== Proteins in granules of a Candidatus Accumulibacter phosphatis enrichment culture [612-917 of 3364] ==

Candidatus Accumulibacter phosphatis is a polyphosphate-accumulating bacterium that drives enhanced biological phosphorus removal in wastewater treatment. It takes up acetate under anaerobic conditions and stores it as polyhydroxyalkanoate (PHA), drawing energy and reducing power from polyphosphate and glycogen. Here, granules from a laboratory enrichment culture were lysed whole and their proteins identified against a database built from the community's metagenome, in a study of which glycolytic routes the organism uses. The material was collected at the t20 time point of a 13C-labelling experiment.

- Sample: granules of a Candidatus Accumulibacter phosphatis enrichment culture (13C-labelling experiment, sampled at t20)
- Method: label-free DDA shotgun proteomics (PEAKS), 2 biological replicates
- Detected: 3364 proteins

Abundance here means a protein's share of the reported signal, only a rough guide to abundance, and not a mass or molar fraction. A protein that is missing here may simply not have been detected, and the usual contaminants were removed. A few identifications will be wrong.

Rank	Gene or accession	Protein	Abundance (ppm)	Seen in
612	EANHIALB_18552	30S ribosomal protein S19	220	2/2
613	EANHIALB_18358	30S ribosomal protein S19	220	2/2
614	EANHIALB_09983	Glutathione amide reductase	220	2/2
615	EANHIALB_00069	Type 3 secretion system secretin	220	2/2
616	EANHIALB_14306	hypothetical protein	220	2/2
617	EANHIALB_02548	putative ABC transporter phosphite binding protein PhnD1	220	2/2
618	EANHIALB_02704	Tryptophan synthase beta chain	220	2/2
619	EANHIALB_00345	Acetate kinase	220	2/2
620	EANHIALB_00356	Ribonuclease E	220	2/2
621	EANHIALB_07515	putative protein	220	2/2
622	EANHIALB_11568	30S ribosomal protein S6	220	2/2
623	EANHIALB_36376	hypothetical protein	220	2/2
624	EANHIALB_04721	NADH-quinone oxidoreductase subunit 2	210	2/2
625	EANHIALB_27022	Glucose-1-phosphate adenylyltransferase	210	2/2
626	EANHIALB_06342	hypothetical protein	210	2/2
627	EANHIALB_00553	DNA-binding protein HU-beta	210	2/2
628	EANHIALB_06315	hypothetical protein	210	2/2
629	EANHIALB_04345	hypothetical protein	210	2/2
630	EANHIALB_08308	hypothetical protein	210	2/2
631	EANHIALB_03970	hypothetical protein	210	2/2
632	EANHIALB_01182	hypothetical protein	210	2/2
633	EANHIALB_02046	Cell division coordinator CpoB	210	2/2
634	EANHIALB_08269	ATP synthase subunit b	210	2/2
635	EANHIALB_07625	hypothetical protein	210	2/2
636	EANHIALB_01962	O-acetylserine sulfhydrylase	210	2/2
637	EANHIALB_17246	hypothetical protein	210	2/2
638	EANHIALB_01026	Cytochrome c oxidase subunit 1	210	2/2
639	EANHIALB_20322	ATP synthase subunit beta	210	2/2
640	EANHIALB_04926	hypothetical protein	210	2/2
641	EANHIALB_70280	putative enoyl-CoA hydratase echA8	200	1/2
642	EANHIALB_05386	Stringent starvation protein A	200	2/2
643	EANHIALB_30357	Phosphoenolpyruvate carboxykinase	200	2/2
644	EANHIALB_00410	hypothetical protein	200	2/2
645	EANHIALB_00468	30S ribosomal protein S6	200	2/2
646	EANHIALB_06369	N-acetyl-gamma-glutamyl-phosphate reductase	200	2/2
647	EANHIALB_18553	50S ribosomal protein L22	200	2/2
648	EANHIALB_41355	UDP-glucose 6-dehydrogenase	200	2/2
649	EANHIALB_04720	NADH-quinone oxidoreductase subunit F	200	2/2
650	EANHIALB_05140	Bifunctional protein GlmU	200	2/2
651	EANHIALB_34425	hypothetical protein	200	2/2
652	EANHIALB_34504	hypothetical protein	200	2/2
653	EANHIALB_30659	hypothetical protein	200	2/2
654	EANHIALB_12718	hypothetical protein	190	2/2
655	EANHIALB_01125	Cell division protein FtsZ	190	2/2
656	EANHIALB_31276	2-iminobutanoate/2-iminopropanoate deaminase	190	2/2
657	EANHIALB_02355	hypothetical protein	190	2/2
658	EANHIALB_48751	Pyruvate phosphate dikinase	190	2/2
659	EANHIALB_21769	hypothetical protein	190	2/2
660	EANHIALB_18550	50S ribosomal protein L23	190	2/2
661	EANHIALB_18356	50S ribosomal protein L23	190	2/2
662	EANHIALB_02068	hypothetical protein	190	2/2
663	EANHIALB_05309	Bifunctional protein PutA	190	2/2
664	EANHIALB_03407	Cbb3-type cytochrome c oxidase subunit CcoP	190	2/2
665	EANHIALB_04480	NADH-quinone oxidoreductase subunit D	190	2/2
666	EANHIALB_06493	4-hydroxy-tetrahydrodipicolinate reductase	190	2/2
667	EANHIALB_05067	Flagellar assembly factor FliW	190	2/2
668	EANHIALB_05029	DNA-directed RNA polymerase subunit beta	190	2/2
669	EANHIALB_01013	Adenosine kinase	190	2/2
670	EANHIALB_00070	hypothetical protein	190	2/2
671	EANHIALB_05388	Cytochrome b	190	2/2
672	EANHIALB_10830	hypothetical protein	190	2/2
673	EANHIALB_12044	Protein YceI	190	2/2
674	EANHIALB_10622	hypothetical protein	190	2/2
675	EANHIALB_01430	Polyphosphate:AMP phosphotransferase	190	2/2
676	EANHIALB_02615	Enolase	190	2/2
677	EANHIALB_00549	Trigger factor	190	2/2
678	EANHIALB_15688	hypothetical protein	180	2/2
679	EANHIALB_06809	30S ribosomal protein S1	180	2/2
680	EANHIALB_18551	50S ribosomal protein L2	180	2/2
681	EANHIALB_14694	NAD(P) transhydrogenase subunit alpha part 1	180	2/2
682	EANHIALB_01545	Isocitrate lyase	180	2/2
683	EANHIALB_10000	hypothetical protein	180	2/2
684	EANHIALB_30809	hypothetical protein	180	2/2
685	EANHIALB_06519	Putative 4-hydroxy-4-methyl-2-oxoglutarate aldolase	180	2/2
686	EANHIALB_113995	Elongation factor Tu	180	2/2
687	EANHIALB_40027	Elongation factor Tu	180	2/2
688	EANHIALB_06368	Iron-sulfur cluster insertion protein ErpA	180	2/2
689	EANHIALB_16710	Protein translocase subunit SecA	180	2/2
690	EANHIALB_05785	50S ribosomal protein L14	180	2/2
691	EANHIALB_89263	Glyceraldehyde-3-phosphate dehydrogenase A	180	2/2
692	EANHIALB_125604	hypothetical protein	180	2/2
693	EANHIALB_00469	hypothetical protein	180	2/2
694	EANHIALB_00858	hypothetical protein	180	2/2
695	EANHIALB_15552	3-hydroxyacyl-[acyl-carrier-protein] dehydratase FabZ	180	2/2
696	EANHIALB_01426	hypothetical protein	180	2/2
697	EANHIALB_00482	hypothetical protein	180	2/2
698	EANHIALB_08240	Nucleoside diphosphate kinase	170	2/2
699	EANHIALB_00322	hypothetical protein	170	2/2
700	EANHIALB_23483	hypothetical protein	170	2/2
701	EANHIALB_10625	hypothetical protein	170	2/2
702	EANHIALB_07489	hypothetical protein	170	2/2
703	EANHIALB_05926	Glutamyl-tRNA(Gln) amidotransferase subunit A	170	2/2
704	EANHIALB_03224	Phosphoenolpyruvate carboxykinase	170	2/2
705	EANHIALB_08524	Adenylate kinase	170	2/2
706	EANHIALB_18570	30S ribosomal protein S13	170	2/2
707	EANHIALB_18377	30S ribosomal protein S13	170	2/2
708	EANHIALB_47521	hypothetical protein	170	2/2
709	EANHIALB_16073	hypothetical protein	170	2/2
710	EANHIALB_06328	Putative quinone oxidoreductase YhfP	170	2/2
711	EANHIALB_143345	hypothetical protein	170	2/2
712	EANHIALB_24173	N-ethylmaleimide reductase	170	2/2
713	EANHIALB_07457	hypothetical protein	170	2/2
714	EANHIALB_15540	Methionine aminopeptidase	170	2/2
715	EANHIALB_16996	hypothetical protein	170	2/2
716	EANHIALB_08885	hypothetical protein	170	2/2
717	EANHIALB_19534	hypothetical protein	170	2/2
718	EANHIALB_08292	Putative dimethyl sulfoxide reductase chain YnfE	170	2/2
719	EANHIALB_07649	Protein-L-isoaspartate O-methyltransferase	170	2/2
720	EANHIALB_25791	L-threonine 3-dehydrogenase	170	2/2
721	EANHIALB_17248	PPi-type phosphoenolpyruvate carboxykinase	170	2/2
722	EANHIALB_19684	hypothetical protein	170	2/2
723	EANHIALB_02540	putative protein	160	2/2
724	EANHIALB_08276	hypothetical protein	160	2/2
725	EANHIALB_08289	hypothetical protein	160	2/2
726	EANHIALB_05774	Translation initiation factor IF-1	160	2/2
727	EANHIALB_00354	Efflux pump membrane transporter BepE	160	2/2
728	EANHIALB_25239	hypothetical protein	160	2/2
729	EANHIALB_06362	Phosphoribosylformylglycinamidine cyclo-ligase	160	2/2
730	EANHIALB_16709	hypothetical protein	160	2/2
731	EANHIALB_08270	ATP synthase subunit delta	160	2/2
732	EANHIALB_02597	hypothetical protein	160	2/2
733	EANHIALB_18565	30S ribosomal protein S5	160	2/2
734	EANHIALB_00882	hypothetical protein	160	1/2
735	EANHIALB_33682	Fumarate hydratase class I aerobic	160	2/2
736	EANHIALB_09970	hypothetical protein	160	2/2
737	EANHIALB_10635	Chaperone protein HscA	160	2/2
738	EANHIALB_12028	Uroporphyrinogen decarboxylase	160	2/2
739	EANHIALB_12216	hypothetical protein	160	2/2
740	EANHIALB_17423	Long-chain-fatty-acid--CoA ligase FadD13	160	2/2
741	EANHIALB_02576	Sulfite reductase [ferredoxin]	160	2/2
742	EANHIALB_06489	Transcription elongation factor GreA	160	2/2
743	EANHIALB_01005	hypothetical protein	160	2/2
744	EANHIALB_03409	hypothetical protein	160	2/2
745	EANHIALB_16346	50S ribosomal protein L11	160	2/2
746	EANHIALB_10302	Pyruvate-flavodoxin oxidoreductase	160	2/2
747	EANHIALB_18560	50S ribosomal protein L5	160	2/2
748	EANHIALB_02172	Mesaconyl-CoA hydratase	160	2/2
749	EANHIALB_12429	hypothetical protein	160	2/2
750	EANHIALB_15042	Methylmalonyl-CoA mutase large subunit	160	2/2
751	EANHIALB_20355	Succinate--CoA ligase	160	2/2
752	EANHIALB_00073	Cell division protein FtsA	160	2/2
753	EANHIALB_05806	50S ribosomal protein L11	160	1/2
754	EANHIALB_19213	General stress protein 16U	160	2/2
755	EANHIALB_02936	hypothetical protein	160	2/2
756	EANHIALB_18016	Bifunctional protein FolD protein	150	2/2
757	EANHIALB_11093	hypothetical protein	150	2/2
758	EANHIALB_08503	Argininosuccinate synthase	150	2/2
759	EANHIALB_31127	50S ribosomal protein L17	150	2/2
760	EANHIALB_19991	Electron transfer flavoprotein subunit alpha	150	2/2
761	EANHIALB_00452	Cytoskeleton protein RodZ	150	2/2
762	EANHIALB_11035	Outer membrane protein assembly factor BamA	150	2/2
763	EANHIALB_07021	Ferredoxin--NADP reductase	150	2/2
764	EANHIALB_05620	N5-carboxyaminoimidazole ribonucleotide mutase	150	2/2
765	EANHIALB_11027	30S ribosomal protein S2	150	2/2
766	EANHIALB_00090	Sulfide dehydrogenase [flavocytochrome c] flavoprotein chain	150	2/2
767	EANHIALB_104142	Iron-sulfur protein	150	2/2
768	EANHIALB_05397	Iron-sulfur protein	150	2/2
769	EANHIALB_00340	Phosphate acetyltransferase	150	2/2
770	EANHIALB_12428	Biotin carboxyl carrier protein of acetyl-CoA carboxylase	150	2/2
771	EANHIALB_03109	Quinone oxidoreductase 1	150	2/2
772	EANHIALB_00344	hypothetical protein	150	2/2
773	EANHIALB_07947	Tn3 family transposase TnXax1	150	2/2
774	EANHIALB_02098	Acyl-CoA dehydrogenase	150	2/2
775	EANHIALB_11819	hypothetical protein	150	2/2
776	EANHIALB_48208	Elongation factor Tu	150	2/2
777	EANHIALB_11194	50S ribosomal protein L33	140	2/2
778	EANHIALB_52718	hypothetical protein	140	2/2
779	EANHIALB_04356	Phosphate-binding protein PstS	140	2/2
780	EANHIALB_01016	Biotin carboxylase	140	2/2
781	EANHIALB_15525	UTP--glucose-1-phosphate uridylyltransferase	140	2/2
782	EANHIALB_02539	Lactate utilization protein A	140	2/2
783	EANHIALB_25437	Catalase-peroxidase	140	2/2
784	EANHIALB_07057	Formamidase	140	2/2
785	EANHIALB_16347	Transcription termination/antitermination protein NusG	140	2/2
786	EANHIALB_14915	Membrane protein insertase YidC	140	2/2
787	EANHIALB_02185	Sec translocon accessory complex subunit YajC	140	2/2
788	EANHIALB_07018	Sec translocon accessory complex subunit YajC	140	2/2
789	EANHIALB_02363	hypothetical protein	140	2/2
790	EANHIALB_15110	Modulator of FtsH protease HflC	140	2/2
791	EANHIALB_24230	Aldehyde dehydrogenase	140	2/2
792	EANHIALB_10627	hypothetical protein	140	1/2
793	EANHIALB_07650	30S ribosomal protein S20	140	2/2
794	EANHIALB_02716	hypothetical protein	140	2/2
795	EANHIALB_01947	ATP synthase subunit delta	140	2/2
796	EANHIALB_18364	50S ribosomal protein L14	140	2/2
797	EANHIALB_18558	50S ribosomal protein L14	140	2/2
798	EANHIALB_11426	Corrinoid adenosyltransferase	140	2/2
799	EANHIALB_10626	Dihydrolipoyl dehydrogenase	140	2/2
800	EANHIALB_16298	hypothetical protein	140	2/2
801	EANHIALB_19992	Electron transfer flavoprotein subunit beta	140	2/2
802	EANHIALB_11404	Cytochrome c6	140	2/2
803	EANHIALB_02713	3-isopropylmalate dehydratase large subunit	140	2/2
804	EANHIALB_19996	Putative peroxiredoxin bcp	140	2/2
805	EANHIALB_01046	Metalloprotease TldD	140	2/2
806	EANHIALB_09560	hypothetical protein	140	2/2
807	EANHIALB_08846	hypothetical protein	140	2/2
808	EANHIALB_02612	CTP synthase	140	2/2
809	EANHIALB_04893	putative lipoprotein YiaD	140	2/2
810	EANHIALB_02939	Phosphoenolpyruvate carboxylase	140	2/2
811	EANHIALB_07031	Alpha-2-macroglobulin	140	2/2
812	EANHIALB_07456	Aspartate-semialdehyde dehydrogenase	140	2/2
813	EANHIALB_05602	Multidrug efflux pump subunit AcrA	140	2/2
814	EANHIALB_15409	N N'-diacetyllegionaminic acid synthase	140	2/2
815	EANHIALB_05145	hypothetical protein	130	2/2
816	EANHIALB_07939	Molybdopterin molybdenumtransferase	130	2/2
817	EANHIALB_24170	hypothetical protein	130	2/2
818	EANHIALB_04030	Malyl-CoA/beta-methylmalyl-CoA/citramalyl-CoA lyase	130	2/2
819	EANHIALB_17419	hypothetical protein	130	2/2
820	EANHIALB_06929	putative thiol:disulfide interchange protein DsbC	130	2/2
821	EANHIALB_11569	3-methylmercaptopropionyl-CoA dehydrogenase	130	2/2
822	EANHIALB_20642	Thioredoxin	130	2/2
823	EANHIALB_65450	hypothetical protein	130	1/2
824	EANHIALB_13734	NADP-dependent malic enzyme	130	2/2
825	EANHIALB_46616	Polyribonucleotide nucleotidyltransferase	130	2/2
826	EANHIALB_09869	hypothetical protein	130	2/2
827	EANHIALB_05783	50S ribosomal protein L5	130	2/2
828	EANHIALB_01693	60 kDa chaperonin	130	2/2
829	EANHIALB_31244	2-iminobutanoate/2-iminopropanoate deaminase	130	2/2
830	EANHIALB_08251	50S ribosomal protein L31	130	2/2
831	EANHIALB_00328	Zinc-type alcohol dehydrogenase-like protein	130	2/2
832	EANHIALB_01076	Cytochrome c4	130	2/2
833	EANHIALB_04237	Glycogen operon protein GlgX	130	2/2
834	EANHIALB_09482	hypothetical protein	130	2/2
835	EANHIALB_02640	LPS-assembly protein LptD	130	2/2
836	EANHIALB_11820	hypothetical protein	130	2/2
837	EANHIALB_00270	hypothetical protein	130	2/2
838	EANHIALB_15406	dTDP-glucose 4 6-dehydratase	130	2/2
839	EANHIALB_03649	hypothetical protein	130	2/2
840	EANHIALB_30267	putative 3-hydroxyacyl-CoA dehydrogenase	130	2/2
841	EANHIALB_00109	Cell shape-determining protein MreB	130	2/2
842	EANHIALB_06718	Enoyl-[acyl-carrier-protein] reductase	120	2/2
843	EANHIALB_42445	General stress protein 16U	120	1/2
844	EANHIALB_05395	NADH-dependent phenylglyoxylate dehydrogenase subunit epsilon	120	2/2
845	EANHIALB_11318	Enoyl-[acyl-carrier-protein] reductase	120	2/2
846	EANHIALB_01035	Glutathione hydrolase proenzyme	120	2/2
847	EANHIALB_00367	Malonyl CoA-acyl carrier protein transacylase	120	2/2
848	EANHIALB_07248	Circadian clock protein kinase KaiC	120	2/2
849	EANHIALB_00063	Elongation factor G	120	2/2
850	EANHIALB_07628	Glutathione S-transferase YfcF	120	2/2
851	EANHIALB_02124	Alkaline phosphatase synthesis transcriptional regulatory protein PhoP	120	2/2
852	EANHIALB_10840	hypothetical protein	120	2/2
853	EANHIALB_36026	hypothetical protein	120	2/2
854	EANHIALB_07241	Acyl-CoA dehydrogenase	120	2/2
855	EANHIALB_03423	50S ribosomal protein L19	120	2/2
856	EANHIALB_00673	hypothetical protein	120	2/2
857	EANHIALB_11572	Electron transfer flavoprotein subunit alpha	120	2/2
858	EANHIALB_08523	Pyrophosphate--fructose 6-phosphate 1-phosphotransferase	120	2/2
859	EANHIALB_10639	2-hydroxy-3-oxopropionate reductase	120	2/2
860	EANHIALB_11808	hypothetical protein	120	2/2
861	EANHIALB_07478	hypothetical protein	120	2/2
862	EANHIALB_02019	Phosphoribulokinase chromosomal	120	2/2
863	EANHIALB_39180	hypothetical protein	120	2/2
864	EANHIALB_06587	hypothetical protein	120	2/2
865	EANHIALB_02964	Dihydroorotase-like protein	120	2/2
866	EANHIALB_16352	Alanine--tRNA ligase	120	2/2
867	EANHIALB_00065	Glutamate synthase	120	2/2
868	EANHIALB_04478	NADH-quinone oxidoreductase subunit F	120	2/2
869	EANHIALB_02082	hypothetical protein	120	2/2
870	EANHIALB_01868	Ribosome hibernation promoting factor	120	2/2
871	EANHIALB_29266	L-cystine-binding protein FliY	120	2/2
872	EANHIALB_03678	hypothetical protein	120	2/2
873	EANHIALB_20821	hypothetical protein	120	2/2
874	EANHIALB_02732	hypothetical protein	120	2/2
875	EANHIALB_11028	Elongation factor Ts	120	2/2
876	EANHIALB_04569	Peroxiredoxin	120	2/2
877	EANHIALB_02207	Isoleucine--tRNA ligase	120	2/2
878	EANHIALB_20153	Fumarate hydratase class I aerobic	120	2/2
879	EANHIALB_01926	hypothetical protein	120	2/2
880	EANHIALB_05415	hypothetical protein	120	2/2
881	EANHIALB_02103	Methylmalonyl-CoA carboxyltransferase 12S subunit	110	2/2
882	EANHIALB_28253	ADP-L-glycero-D-manno-heptose-6-epimerase	110	2/2
883	EANHIALB_24456	hypothetical protein	110	2/2
884	EANHIALB_04970	Outer membrane protein A	110	1/2
885	EANHIALB_01801	DNA-binding protein Bv3F	110	2/2
886	EANHIALB_20167	hypothetical protein	110	2/2
887	EANHIALB_06312	hypothetical protein	110	2/2
888	EANHIALB_05391	Nucleoid-associated protein YbaB	110	2/2
889	EANHIALB_04479	NADH-quinone oxidoreductase subunit 2	110	2/2
890	EANHIALB_02952	High-affinity branched-chain amino acid transport ATP-binding protein LivF	110	2/2
891	EANHIALB_05590	Adenosylhomocysteinase	110	2/2
892	EANHIALB_01889	Peptidoglycan-associated lipoprotein	110	2/2
893	EANHIALB_04044	Butyryl-CoA:acetate CoA-transferase	110	2/2
894	EANHIALB_01018	3-dehydroquinate dehydratase	110	2/2
895	EANHIALB_02898	UDP-N-acetyl-D-glucosamine 6-dehydrogenase	110	2/2
896	EANHIALB_01930	hypothetical protein	110	2/2
897	EANHIALB_07959	ATP-dependent Clp protease ATP-binding subunit ClpX	110	2/2
898	EANHIALB_01688	ATP-dependent Clp protease ATP-binding subunit ClpX	110	2/2
899	EANHIALB_18549	50S ribosomal protein L4	110	2/2
900	EANHIALB_11178	Isocitrate dehydrogenase	110	2/2
901	EANHIALB_06355	hypothetical protein	110	2/2
902	EANHIALB_08884	Poly(3-hydroxyalkanoate) polymerase subunit PhaC	110	2/2
903	EANHIALB_77503	RNA polymerase-binding transcription factor DksA	110	2/2
904	EANHIALB_02584	RNA polymerase-binding transcription factor DksA	110	2/2
905	EANHIALB_16111	Cysteine synthase	110	2/2
906	EANHIALB_13948	putative oxidoreductase	110	2/2
907	EANHIALB_03661	50S ribosomal protein L27	110	2/2
908	EANHIALB_11425	Cobyrinate a c-diamide synthase	110	2/2
909	EANHIALB_07514	hypothetical protein	110	2/2
910	EANHIALB_03632	Glyceraldehyde-3-phosphate dehydrogenase A	110	2/2
911	EANHIALB_11693	hypothetical protein	110	2/2
912	EANHIALB_05921	putative protein YqjD	110	2/2
913	EANHIALB_59841	30S ribosomal protein S15	110	2/2
914	EANHIALB_14565	30S ribosomal protein S15	110	2/2
915	EANHIALB_01694	10 kDa chaperonin	110	2/2
916	EANHIALB_09879	Energy-dependent translational throttle protein EttA	110	2/2
917	EANHIALB_00369	Acyl carrier protein	110	2/2